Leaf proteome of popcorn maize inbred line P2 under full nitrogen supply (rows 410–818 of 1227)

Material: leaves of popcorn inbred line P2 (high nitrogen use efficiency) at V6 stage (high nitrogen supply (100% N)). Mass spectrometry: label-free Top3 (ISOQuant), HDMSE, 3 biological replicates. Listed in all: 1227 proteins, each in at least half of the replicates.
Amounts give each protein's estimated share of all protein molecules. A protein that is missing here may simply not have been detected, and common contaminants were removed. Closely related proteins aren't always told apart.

| Symbol | Protein name | Abundance (%) |
| --- | --- | --- |
| LOC100273400 | Uncharacterized protein | 0.047 |
| LOC103626912 | lactoylglutathione lyase | 0.047 |
| LOC103650526 | Heat shock 70 kDa protein 3 | 0.047 |
| A0A804PFK1 | Proteasome subunit beta | 0.047 |
| LOC100284489 | uracil phosphoribosyltransferase | 0.047 |
| LOC100193051 | Adenylosuccinate synthetase, chloroplastic | 0.047 |
| LOC100273735 | glucose-6-phosphate 1-epimerase | 0.047 |
| LOC100284619 | hydroxymethylbilane synthase | 0.046 |
| LOC542230 | Catalase | 0.046 |
| LOC100276195 | DUF7148 domain-containing protein | 0.046 |
| LOC100283155 | CHL-Zea mays Chloroplastic lipocalin | 0.046 |
| FRK2 | Fructokinase-2 | 0.046 |
| LOC100284902 | 3-isopropylmalate dehydratase | 0.046 |
| LOC100279565 | Pyruvate phosphate dikinase regulatory protein 2 | 0.046 |
| rps6-1 | 40S ribosomal protein S6 | 0.046 |
| LOC100284247 | Putative mitochondrial-processing peptidase subunit alpha-2 chloroplastic/mitochondrial | 0.046 |
| LOC100281795 | Chlorophyll a-b binding protein, chloroplastic | 0.045 |
| LOC100282430 | Ribosomal protein L19 | 0.045 |
| LOC542285 | 14-3-3-like protein | 0.045 |
| LOC100283989 | DUF3700 domain-containing protein | 0.045 |
| LOC100192102 | GDP-mannose 35-epimerase | 0.045 |
| LOC100281340 | PsbP domain-containing protein 3 chloroplastic | 0.045 |
| LOC100382451 | 30S ribosomal protein S6 alpha chloroplastic | 0.045 |
| LOC100273459 | Electron carrier/ electron transporter/ iron ion binding protein | 0.045 |
| LOC542012 | Translocase of chloroplast | 0.044 |
| LOC103650140 | Dihydrolipoyl dehydrogenase | 0.044 |
| LOC100193804 | 40S ribosomal protein S12 | 0.044 |
| LOC100282938 | Fibrillin1 | 0.044 |
| LOC100273396 | Actin-7 | 0.043 |
| LOC100283576 | Protein TIC 40 chloroplastic | 0.043 |
| LOC100283096 | Reticulon-like protein | 0.043 |
| LOC100193006 | Acyl carrier protein | 0.043 |
| LOC100384708 | phosphoenolpyruvate carboxylase | 0.043 |
| LOC100272914 | Red chlorophyll catabolite reductase chloroplastic | 0.043 |
| ZEAMMB73_Zm00001d023990 | Putative alcohol dehydrogenase superfamily protein | 0.043 |
| A0A804N9W0 | NAD(P)H-quinone oxidoreductase subunit N, chloroplastic | 0.042 |
| LOC100284697 | Eukaryotic initiation factor 4A-11 | 0.042 |
| LOC100382679 | Outer envelope pore protein 24A chloroplastic | 0.042 |
| LOC100284269 | dihydrolipoyllysine-residue succinyltransferase | 0.042 |
| GLN2 | Glutamine synthetase, chloroplastic | 0.042 |
| LOC100285365 | NAD(P)H dehydrogenase (quinone) | 0.042 |
| LOC100279748 | phosphoenolpyruvate carboxykinase (ATP) | 0.041 |
| LOC103644298 | Elongation factor 2 | 0.041 |
| LOC100273021 | Thioredoxin F2 chloroplastic | 0.041 |
| ZEAMMB73_Zm00001d012675 | glutathione transferase | 0.041 |
| Ppc1C | phosphoenolpyruvate carboxylase | 0.041 |
| LOC100276755 | Stress-response A/B barrel domain-containing protein UP3 | 0.041 |
| LOC100280179 | PsbP domain-containing protein 1 chloroplastic | 0.041 |
| LOC100382527 | adenylate kinase | 0.04 |
| LOC100282980 | RRM domain-containing protein | 0.04 |
| LOC100281241 | V-type proton ATPase subunit C | 0.04 |
| LOC542342 | 1,4-alpha-glucan branching enzyme | 0.04 |
| LOC100280321 | Cysteine synthase | 0.04 |
| LOC100283445 | LL-diaminopimelate aminotransferase chloroplastic | 0.04 |
| LOC100857032 | Glycine-rich protein 2-like | 0.039 |
| LOC100191739 | Enzyme of the cupin superfamily | 0.039 |
| LOC103654554 | 4-coumarate--CoA ligase | 0.039 |
| LOC100192829 | Enoyl-[acyl-carrier-protein] reductase | 0.039 |
| A0A804MR62 | ATP-synt_DE_N domain-containing protein | 0.039 |
| LOC100273031 | Aldo_ket_red domain-containing protein | 0.039 |
| LOC100193140 | Proteasome subunit alpha type | 0.039 |
| LOC100283301 | 6,7-dimethyl-8-ribityllumazine synthase | 0.039 |
| LOC100272953 | Iso_dh domain-containing protein | 0.038 |
| LOC542364 | Alcohol dehydrogenase 2 | 0.038 |
| LOC542261 | Fructose-bisphosphate aldolase | 0.038 |
| LOC100278417 | Thioredoxin X | 0.038 |
| LOC100284052 | Delta-aminolevulinic acid dehydratase | 0.038 |
| LOC732841 | Mg-protoporphyrin IX chelatase | 0.038 |
| LOC100278234 | Glyceraldehyde-3-phosphate dehydrogenase A | 0.038 |
| LOC100274533 | 50S ribosomal protein L10 chloroplastic | 0.038 |
| LOC103625729 | DPP6 N-terminal domain-like protein | 0.038 |
| LOC100282598 | Vacuolar proton pump subunit B | 0.038 |
| LOC100282037 | PsbP domain-containing protein | 0.037 |
| LOC100275250 | AB hydrolase-1 domain-containing protein | 0.037 |
| LOC100283751 | Thylakoid lumenal 16.5 kDa protein chloroplastic | 0.037 |
| LOC541705 | Pyruvate dehydrogenase E1 component subunit beta | 0.037 |
| ZEAMMB73_Zm00001d016072 | 50S ribosomal protein L21 chloroplastic | 0.037 |
| PER42 | Peroxidase 42 | 0.037 |
| A0A804M6T6 | FAA_hydrolase domain-containing protein | 0.037 |
| PMA1_0 | Plasma membrane ATPase | 0.037 |
| LOC100273445 | PBA1 homolog1 | 0.036 |
| A0A804N6L9 | Alpha-galactosidase | 0.036 |
| LOC100501719 | Dihydrolipoyl dehydrogenase | 0.036 |
| LOC118476174 | Serine hydroxymethyltransferase | 0.036 |
| LOC541990 | glutathione transferase | 0.036 |
| LOC541714 | 5-methyltetrahydropteroyltriglutamate--homocysteine S-methyltransferase | 0.036 |
| LOC103636016 | carbamoyl-phosphate synthase (glutamine-hydrolyzing) | 0.036 |
| A0A804M0B1 | Ribosomal_L16 domain-containing protein | 0.036 |
| cox2 | Cytochrome c oxidase subunit 2 | 0.036 |
| A0A804MIF0 | CBS domain-containing protein | 0.036 |
| LOC100280771 | 60S ribosomal protein L23a | 0.036 |
| LOC100192501 | 3-ketoacyl-CoA thiolase 2, peroxisomal | 0.036 |
| LOC100283246 | Peptidase beta subunit | 0.036 |
| LOC100276026 | Putative plastid-lipid-associated protein 13 chloroplastic | 0.035 |
| LOC100216904 | Chaperonin | 0.035 |
| LOC100274153 | Signal recognition particle 54 kDa protein chloroplastic | 0.035 |
| LOC542483 | Pyruvate dehydrogenase E1 component subunit beta | 0.035 |
| A0A804LV96 | 30S ribosomal protein S4, chloroplastic | 0.035 |
| LOC103647533 | Heat shock protein 90-2 | 0.035 |
| LOC100192461 | Serine hydroxymethyltransferase | 0.035 |
| LOC541944 | formate--tetrahydrofolate ligase | 0.034 |
| LOC100280657 | Ribos_L4_asso_C domain-containing protein | 0.034 |
| ndhD | NAD(P)H-quinone oxidoreductase chain 4, chloroplastic | 0.034 |
| LOC100191140 | hydroxymethylbilane synthase | 0.034 |
| FHA14 | FHA transcription factor | 0.034 |
| LOC100278239 | Nuclear protein | 0.034 |
| LOC100191838 | S-adenosylmethionine synthase | 0.034 |
| LOC103645748 | RCK N-terminal domain-containing protein | 0.034 |
| LOC542459 | S-(hydroxymethyl)glutathione dehydrogenase | 0.034 |
| LOC100284307 | transaldolase | 0.034 |
| TUBB8 | Tubulin beta-8 chain | 0.034 |
| LOC100193468 | Haloacid dehalogenase-like hydrolase domain-containing protein | 0.034 |
| LOC100273254 | Extensin-like protein | 0.033 |
| LOC103653823 | Proteasome subunit alpha type | 0.033 |
| A0A804NTN9 | ATP-dependent Clp protease proteolytic subunit | 0.033 |
| LOC100285259 | Alpha-1,4 glucan phosphorylase | 0.033 |
| LOC103639537 | NAD(P)-linked oxidoreductase superfamily protein | 0.033 |
| LOC103641704 | Zeaxanthin epoxidase, chloroplastic | 0.033 |
| LOC100285843 | Probable 6-phosphogluconolactonase | 0.033 |
| LOC100284899 | Multiple organellar RNA editing factor 9 chloroplastic | 0.033 |
| LOC100283007 | geranylgeranyl diphosphate reductase | 0.032 |
| LOC100502442 | Calmodulin-7 | 0.032 |
| LOC100304315 | Aconitate hydratase | 0.032 |
| LOC100276924 | Metallo-hydrolase/oxidoreductase superfamily protein | 0.032 |
| LOC100281031 | Nascent polypeptide-associated complex alpha subunit-like protein | 0.032 |
| LOC103652717 | Heat shock protein 70 family | 0.032 |
| LOC100274372 | Chlorophyll synthase chloroplastic | 0.032 |
| LOC732715 | Carotenoid 9,10(9',10')-cleavage dioxygenase 1 | 0.032 |
| LOC100191248 | 20 kDa chaperonin chloroplastic | 0.032 |
| LOC100282717 | 40S ribosomal protein S3a | 0.032 |
| LOC100191390 | Lysosomal beta glucosidase-like | 0.031 |
| A0A804QAX6 | Cysteine proteinase 2 | 0.031 |
| LOC100284305 | ADP/ATP translocase | 0.031 |
| LOC100277718 | Amidohydro-rel domain-containing protein | 0.031 |
| LOC100191848 | Ras-related protein RABD2c | 0.031 |
| LOC100384406 | Kinesin motor domain-containing protein | 0.031 |
| DHAR3 | Dehydroascorbate reductase | 0.031 |
| LOC100384793 | alanine transaminase | 0.031 |
| LOC100194289 | 60S ribosomal protein L32 | 0.031 |
| A0A804PCL4 | Peroxidase | 0.031 |
| LOC100285986 | Proteasome subunit alpha type | 0.03 |
| LOC541700 | 6-phosphogluconate dehydrogenase, decarboxylating | 0.03 |
| LOC103634744 | Putative peptidyl-prolyl cis-trans isomerase family protein | 0.03 |
| LOC100283650 | Nucleoside diphosphate kinase | 0.03 |
| LOC103646899 | Aconitate hydratase | 0.03 |
| LOC100193965 | L-ascorbate peroxidase | 0.03 |
| LOC100283201 | NAD(P)H dehydrogenase (quinone) | 0.03 |
| LOC100191334 | aspartate-semialdehyde dehydrogenase | 0.03 |
| LOC100273017 | Guanosine nucleotide diphosphate dissociation inhibitor | 0.03 |
| LOC103629234 | Histone H2A | 0.03 |
| LOC100281036 | sulfate adenylyltransferase | 0.03 |
| LOC100282706 | Proteasome subunit alpha type | 0.03 |
| LOC100282105 | Proteasome subunit beta | 0.03 |
| LOC103627107 | Aminopeptidase | 0.03 |
| ZEAMMB73_Zm00001d022203 | FAD/NAD(P)-binding oxidoreductase family protein | 0.03 |
| LOC100382880 | Cell division cycle protein 48 | 0.03 |
| LOC100285154 | NAD(P)-bd_dom domain-containing protein | 0.03 |
| LOC103650892 | 60S ribosomal protein L5-1 homolog a | 0.03 |
| LOC542476 | L-ascorbate peroxidase | 0.03 |
| LOC100280177 | 30S ribosomal protein S8, chloroplastic | 0.029 |
| LOC541699 | 6-phosphogluconate dehydrogenase, decarboxylating | 0.029 |
| LOC100276029 | Succinate dehydrogenase10 | 0.029 |
| LOC732840 | 30S ribosomal protein S9, chloroplastic | 0.029 |
| LOC100194029 | NAD(P)-binding Rossmann-fold superfamily protein | 0.029 |
| LOC100283991 | Shikimate kinase | 0.029 |
| LOC100286245 | 3-isopropylmalate dehydratase small subunit 2 | 0.029 |
| LOC103627865 | CobW C-terminal domain-containing protein | 0.029 |
| LOC100273624 | Tropinone reductase-like protein | 0.029 |
| LOC100037827 | Chloroplast post-illumination chlorophyll fluorescence increase protein | 0.029 |
| LOC103631988 | polyribonucleotide nucleotidyltransferase | 0.029 |
| LOC103634821 | Pentapeptide repeat-containing protein | 0.028 |
| PBC1_0 | Proteasome subunit beta | 0.028 |
| LOC100280979 | Major pollen allergen Car b 1 isoforms 1A and 1B | 0.028 |
| LOC103629384 | Chaperonin 60 subunit beta 2 chloroplastic | 0.028 |
| LOC541795 | Voltage-dependent anion channel protein1b | 0.028 |
| LOC100285257 | 60S ribosomal protein L27a-2 | 0.028 |
| NIR | Ferredoxin--nitrite reductase, chloroplastic | 0.028 |
| LOC100281315 | Nascent polypeptide-associated complex alpha subunit-like protein | 0.028 |
| LOC103643842 | Myelin-associated oligodendrocyte basic protein isoform 1 | 0.028 |
| LOC118473606 | Peptidase_S9 domain-containing protein | 0.028 |
| PER66 | Peroxidase 66 | 0.028 |
| LOC100217070 | Protein LOW PSII ACCUMULATION 3 chloroplastic | 0.028 |
| A0A804QN37 | ATP synthase subunit beta | 0.028 |
| LOC100502231 | Plasma membrane ATPase | 0.028 |
| A0A804R572 | peptidylprolyl isomerase | 0.028 |
| LOC100382805 | Glucose-6-phosphate isomerase | 0.028 |
| LOC100281127 | Structural molecule | 0.027 |
| LOC100192861 | Elongation factor Ts, mitochondrial | 0.027 |
| LOC100283907 | Ribosomal protein | 0.027 |
| LOC100216750 | Histone H2A | 0.027 |
| LOC103643291 | 14-3-3-like protein | 0.027 |
| LOC101202705 | Putative ubiquitin-conjugating enzyme family | 0.027 |
| ZEAMMB73_Zm00001d027896 | Proteasome subunit alpha type | 0.027 |
| LOC100384338 | Thioredoxin superfamily protein | 0.027 |
| LOC100283243 | O-methyltransferase family protein | 0.027 |
| LOC100217177 | Ribosome-recycling factor, chloroplastic | 0.027 |
| LOC100274225 | NAD(P)-linked oxidoreductase superfamily protein | 0.027 |
| LOC103645845 | UDP-glycosyltransferase 89B1 | 0.026 |
| LOC100284286 | Succinate--CoA ligase | 0.026 |
| LOC100282128 | Short chain alcohol dehydrogenase1 | 0.026 |
| LOC100282614 | UDP-arabinopyranose mutase | 0.026 |
| LOC100283456 | M20_dimer domain-containing protein | 0.026 |
| LOC103636267 | NAD(P)H-quinone oxidoreductase subunit O, chloroplastic | 0.026 |
| LOC100125638 | Starch synthase, chloroplastic/amyloplastic | 0.026 |
| LOC542217 | Alpha-mannosidase | 0.026 |
| LOC100191348 | Bifunctional D-cysteine desulfhydrase/1-aminocyclopropane-1-carboxylate deaminase mitochondrial | 0.026 |
| LOC100272622 | Ras-related protein Rab7 | 0.026 |
| LOC100382860 | E1 ubiquitin-activating enzyme | 0.026 |
| LOC100283889 | Pyruvate dehydrogenase E1 component subunit alpha | 0.025 |
| LOC100282970 | Putative alcohol dehydrogenase superfamily protein | 0.025 |
| LOC100281366 | Violaxanthin de-epoxidase | 0.025 |
| LOC100383955 | protein-serine/threonine phosphatase | 0.025 |
| LOC100191283 | Tyrosine aminotransferase | 0.025 |
| A0A804RQH4 | Phosphoenolpyruvate carboxylase | 0.025 |
| LOC100273479 | Peroxidase | 0.025 |
| ZEAMMB73_Zm00001d031657 | Purple acid phosphatase | 0.025 |
| LOC103644215 | Rubredoxin-like superfamily protein | 0.025 |
| LOC103641409 | Beta-glucosidase 17 | 0.025 |
| LOC100278440 | Thioredoxin superfamily protein | 0.025 |
| LOC100194054 | Thylakoid lumenal 17.4 kDa protein chloroplastic | 0.025 |
| A0A804PJS0 | HMA domain-containing protein | 0.025 |
| A0A804Q433 | Mitochondrial-processing peptidase subunit alpha | 0.024 |
| LOC103627523 | tripeptidyl-peptidase II | 0.024 |
| LOC100381446 | Acetamidase/Formamidase family protein | 0.024 |
| SMK2 | glutaminase | 0.024 |
| LOC732740 | Serine/threonine-protein phosphatase 2A 65 kDa regulatory subunit A beta isoform | 0.024 |
| LOC100285177 | Sodium/calcium exchanger NCL2 | 0.024 |
| LOC103641883 | Elongation factor G, chloroplastic | 0.024 |
| LOC100279871 | fumarate hydratase | 0.024 |
| LOC100284862 | Putative elongation factor 1-gamma 2 | 0.024 |
| LOC100216885 | Outer envelope pore protein 37 chloroplastic | 0.024 |
| LOC100272563 | methenyltetrahydrofolate cyclohydrolase | 0.024 |
| LOC541902 | Glucose-1-phosphate adenylyltransferase | 0.024 |
| rpl35A | 60S ribosomal protein L33-B | 0.024 |
| ZEAMMB73_Zm00001d051250 | Thioredoxin | 0.024 |
| PP2C28 | Protein phosphatase | 0.024 |
| LOC100283397 | threonine synthase | 0.024 |
| LOC100194135 | Agglutinin domain-containing protein | 0.024 |
| LOC100283974 | S5 DRBM domain-containing protein | 0.023 |
| LOC100281254 | Glyceraldehyde-3-phosphate dehydrogenase-like family protein | 0.023 |
| LOC100216789 | Thioredoxin reductase | 0.023 |
| LOC103638191 | glycine--tRNA ligase | 0.023 |
| LOC100279566 | Subtilisin-like protease SBT1.7 | 0.023 |
| LOC100272911 | Heat shock 70 kDa protein 5 | 0.023 |
| C4J473 | oligopeptidase A | 0.023 |
| LOC100285076 | Zeaxanthin epoxidase, chloroplastic | 0.023 |
| UPTG | Probable UDP-arabinopyranose mutase 1 | 0.023 |
| LOC103631754 | Ion channel POLLUX-like 2 | 0.023 |
| LOC542481 | Starch synthase, chloroplastic/amyloplastic | 0.022 |
| LOC103643192 | Thioredoxin family protein | 0.022 |
| LOC100283790 | Nucleoside diphosphate kinase | 0.022 |
| LOC100272602 | ADP,ATP carrier protein | 0.022 |
| LOC100501867 | Guanosine nucleotide diphosphate dissociation inhibitor | 0.022 |
| RPP2B | Large ribosomal subunit protein P2B | 0.022 |
| LOC100193465 | S-adenosyl-L-methionine-dependent methyltransferase superfamily protein | 0.022 |
| LOC103632974 | Proteasome subunit beta | 0.022 |
| LOC100274119 | Aspartate aminotransferase | 0.022 |
| A0A804QJX5 | 3-hydroxybutyryl-CoA epimerase | 0.022 |
| LOC100193878 | 60S ribosomal protein L11-1 | 0.022 |
| LOC100279573 | Citrate synthase | 0.022 |
| LOC100282862 | 30S ribosomal protein S4, chloroplastic | 0.022 |
| LOC542329 | Phytoene dehydrogenase | 0.022 |
| LOC100282267 | Actin | 0.022 |
| LOC100284082 | 60S ribosomal protein L12 | 0.022 |
| GAPC3 | Glyceraldehyde-3-phosphate dehydrogenase 3, cytosolic | 0.022 |
| ZEAMMB73_Zm00001d038085 | Protein RETICULATA-RELATED 4 chloroplastic | 0.022 |
| LOC100381804 | WPP domain-containing protein | 0.022 |
| ZEAMMB73_Zm00001d004342 | Natterin-4 | 0.022 |
| LOC100281068 | fructose-bisphosphatase | 0.022 |
| A0A804NUX3 | Phosphoribulokinase | 0.022 |
| LOC100383920 | inorganic diphosphatase | 0.021 |
| LOC100274094 | Protein CHLORORESPIRATORY REDUCTION 6 chloroplastic | 0.021 |
| LOC100272888 | STI1 domain-containing protein | 0.021 |
| LOC100284977 | Arsenical pump-driving ATPase | 0.021 |
| LOC100382265 | Ribulose bisphosphate carboxylase/oxygenase activase, chloroplastic | 0.021 |
| ACT1 | Actin-1 | 0.021 |
| LOC100217128 | Isocitrate dehydrogenase | 0.021 |
| LOC100194360 | S-adenosylmethionine synthase | 0.021 |
| A0A804NMS4 | KH type-2 domain-containing protein | 0.021 |
| LOC100278102 | Uncharacterized protein | 0.021 |
| ADF3 | Actin-depolymerizing factor 3 | 0.021 |
| LOC100500945 | coproporphyrinogen oxidase | 0.021 |
| Zm00014a_009262 | Epimerase domain-containing protein | 0.021 |
| LOC100273659 | Glutathione reductase | 0.021 |
| LOC100501088 | Lipase-like | 0.021 |
| LOC100285733 | peptide-methionine (S)-S-oxide reductase | 0.021 |
| LOC100281904 | Stem 28 kDa glycoprotein | 0.021 |
| LOC100279441 | DUF1995 domain-containing protein | 0.021 |
| LOC100276013 | Protein CURVATURE THYLAKOID 1A chloroplastic | 0.021 |
| YPTM2 | GTP-binding protein YPTM2 | 0.02 |
| LOC100502035 | Polyadenylate-binding protein | 0.02 |
| LOC103643996 | Aluminum induced protein with YGL and LRDR motifs | 0.02 |
| LOC100284683 | Usp domain-containing protein | 0.02 |
| LOC100272558 | DLH domain-containing protein | 0.02 |
| LOC101027156 | 40S ribosomal protein S23 | 0.02 |
| LOC100281592 | Glucose-6-phosphate isomerase | 0.02 |
| LOC100282076 | Lichenase-2 | 0.02 |
| CEBIP_0 | Chitin elicitor-binding protein | 0.02 |
| LOC100304277 | Aconitate hydratase | 0.02 |
| LOC100193892 | 50S ribosomal protein L3-1 chloroplastic | 0.02 |
| LOC100284304 | 60S ribosomal protein L9 | 0.02 |
| LOC100381766 | V-type proton ATPase subunit a | 0.02 |
| LOC103643936 | Adenylyl cyclase-associated protein | 0.02 |
| LOC107522038 | Putative carboxylesterase 15 | 0.02 |
| LOC100285485 | Chalcone-flavonone isomerase family protein | 0.02 |
| LOC100217238 | Glycosyltransferase | 0.02 |
| A0A804Q8W4 | glutaredoxin-dependent peroxiredoxin | 0.02 |
| LOC100283690 | thioredoxin-dependent peroxiredoxin | 0.02 |
| LOC100191841 | Isocitrate dehydrogenase | 0.02 |
| LOC100282352 | Usp domain-containing protein | 0.02 |
| LOC100382079 | Protein TIC 55 chloroplastic | 0.02 |
| LOC100273341 | 40S ribosomal protein S18 | 0.019 |
| LOC100193730 | AB hydrolase-1 domain-containing protein | 0.019 |
| LOC100274347 | Uncharacterized protein | 0.019 |
| LOC100273121 | Carboxypeptidase | 0.019 |
| LOC100272913 | Fructose-bisphosphate aldolase | 0.019 |
| A0A804U748 | NAD(P)-bd_dom domain-containing protein | 0.019 |
| LOC100191656 | Protein CURVATURE THYLAKOID 1B chloroplastic | 0.019 |
| LOC100279499 | Subtilisin-like protease SBT1.9 | 0.019 |
| LOC100276346 | Gut esterase 1 | 0.019 |
| vdac2 | Outer mitochondrial membrane protein porin | 0.019 |
| ZEAMMB73_Zm00001d004646 | adenosylhomocysteinase | 0.019 |
| LOC100281485 | asparagine--tRNA ligase | 0.019 |
| LOC100282116 | Haloacid dehalogenase-like hydrolase domain-containing protein Sgpp | 0.019 |
| LOC100191877 | N-acetyl-gamma-glutamyl-phosphate reductase | 0.019 |
| LOC100502310 | Cysteine synthase | 0.019 |
| A0A804UF48 | Peptidyl-prolyl cis-trans isomerase | 0.019 |
| LOC103633204 | Glycosyltransferase | 0.019 |
| LOC606419 | Adenosine 5'-phosphosulfate reductase | 0.019 |
| LOC100216834 | Proteasome subunit beta | 0.019 |
| LOC100191769 | Peroxidase | 0.019 |
| LOC103630286 | Tr-type G domain-containing protein | 0.019 |
| LOC100272866 | PABS domain-containing protein | 0.018 |
| LOC100273645 | 60S ribosomal protein L13 | 0.018 |
| LOC100193256 | Subtilisin-like protease SBT3.9 | 0.018 |
| LOC100282766 | Aldo_ket_red domain-containing protein | 0.018 |
| LOC100277507 | 3-hydroxyisobutyrate dehydrogenase-like 1, mitochondrial | 0.018 |
| GATA | Glutamyl-tRNA(Gln) amidotransferase subunit A, chloroplastic/mitochondrial | 0.018 |
| LOC100277287 | Isocitrate lyase | 0.018 |
| LOC100281040 | Aconitate hydratase | 0.018 |
| A0A804QZ77 | 3-oxoacyl-[acyl-carrier-protein] synthase | 0.018 |
| LOC103643229 | Cytochrome P450 family 706 subfamily A polypeptide 5 | 0.018 |
| LOC100285440 | ThiC-associated domain-containing protein | 0.018 |
| LOC100274106 | argininosuccinate synthase | 0.018 |
| LOC542347 | Protein translocase subunit SecA | 0.018 |
| LOC100281235 | Photosystem II 11 kD protein | 0.018 |
| LOC541828 | glutathione transferase | 0.018 |
| psbD | Photosystem II D2 protein | 0.018 |
| LOC542331 | Malic enzyme | 0.018 |
| rpl23-A | Large ribosomal subunit protein uL23cz/uL23cy | 0.018 |
| LOC100281496 | ATATH13 | 0.018 |
| LOC103645840 | D-3-phosphoglycerate dehydrogenase | 0.018 |
| LOC100382295 | UTP--glucose-1-phosphate uridylyltransferase | 0.018 |
| Bx8 | DIMBOA UDP-glucosyltransferase BX8 | 0.018 |
| LOCLOC100191774 | Aldo_ket_red domain-containing protein | 0.018 |
| LOC100281700 | Aldehyde dehydrogenase | 0.018 |
| LOC100284080 | transaldolase | 0.017 |
| LOC541911 | 6-phosphofructo-2-kinase/fructose-26-bisphosphatase | 0.017 |
| A0A804M883 | Pyruvate kinase | 0.017 |
| LOC100285497 | UDP-glucose 6-dehydrogenase | 0.017 |
| LOC100281307 | Alpha/beta-Hydrolases superfamily protein | 0.017 |
| LOC100284817 | Phosphoserine aminotransferase | 0.017 |
| SECY | Preprotein translocase subunit SECY, chloroplastic | 0.017 |
| P49727 | Cytochrome b-c1 complex subunit Rieske, mitochondrial | 0.017 |
| LOC100286168 | Stromal 70 kDa heat shock-related protein, chloroplastic | 0.017 |
| LOC100282568 | adenine phosphoribosyltransferase | 0.017 |
| LOC100304297 | PAP_fibrillin domain-containing protein | 0.017 |
| LOC100272907 | Abhydrolase_3 domain-containing protein | 0.017 |
| P49237 | Glucan endo-1,3-beta-glucosidase, acidic isoform | 0.017 |
| LOC100193695 | Ketol-acid reductoisomerase | 0.017 |
| LOC100284680 | Germin-like protein | 0.017 |
| LOC100192064 | phosphoribosylformylglycinamidine synthase | 0.017 |
| LOC100273405 | Elongation factor Tu | 0.017 |
| LOC100192850 | uroporphyrinogen decarboxylase | 0.017 |
| LOC100281259 | Heme-binding-like protein chloroplastic | 0.017 |
| LOC103640823 | 4-coumarate--CoA ligase | 0.017 |
| LOC100194311 | Proteasome subunit beta | 0.017 |
| LOC100194053 | Thylakoid lumenal protein TL20.3 chloroplastic | 0.017 |
| LOC100274480 | Putative desiccation-related protein LEA14 | 0.017 |
| A0A804NUM1 | Ribulose bisphosphate carboxylase large chain | 0.017 |
| A0A804PM63 | Plasma membrane intrinsic protein 1 | 0.017 |
| LOC100280325 | GDP-mannose 3,5-epimerase 2 isoform 1 | 0.017 |
| LOC100281348 | Plastid-specific 30S ribosomal protein 2 | 0.017 |
| LOC100383137 | Plasma membrane ATPase | 0.017 |
| Zm00014a_019853 | Thylakoid soluble phosphoprotein TSP9 | 0.017 |
| LOC100282458 | Gibberellin receptor GID1L2 | 0.017 |
| LOC100284083 | Putative plastid-lipid-associated protein 2 chloroplastic | 0.017 |
| PSAN | Photosystem I reaction center subunit N, chloroplastic | 0.017 |
| LOC100274052 | PRK domain-containing protein | 0.017 |
| LOC103627890 | Carboxyl-terminal-processing peptidase 2 chloroplastic | 0.017 |
| LOC103639463 | Mitochondrial outer membrane protein porin 2 | 0.017 |
| LOC100194050 | Phosphoenolpyruvate carboxylase family protein | 0.017 |
| LOC100284073 | IU_nuc_hydro domain-containing protein | 0.016 |
| LOC100285102 | Protein TIC 40, chloroplastic | 0.016 |
| LOC100382506 | H(+)-exporting diphosphatase | 0.016 |
| LOC100192684 | UBC core domain-containing protein | 0.016 |
| LOC100191912 | 60S ribosomal protein L13a-1 | 0.016 |
| LOC100283791 | Fiber protein Fb19 | 0.016 |
| LOC100281928 | D-3-phosphoglycerate dehydrogenase | 0.016 |
| LOC100274311 | methylmalonate-semialdehyde dehydrogenase (CoA acylating) | 0.016 |
| LOC100280083 | V-type proton ATPase subunit | 0.016 |
| LOC103632317 | ABC transporter B family member 28 | 0.016 |
| LOC118471883 | Thioredoxin domain-containing protein | 0.016 |
| LOC100283310 | 60S ribosomal protein L11 | 0.016 |
| LOC100284612 | 4-methyl-5-thiazole monophosphate biosynthesis protein | 0.016 |
| LOC100383462 | L-ascorbate peroxidase | 0.016 |
| LOC103646865 | Fe-S cluster assembly factor HCF101, chloroplastic | 0.016 |
| rps3 | Small ribosomal subunit protein uS3c | 0.016 |
| LOC100285951 | Alpha/beta-Hydrolases superfamily protein | 0.016 |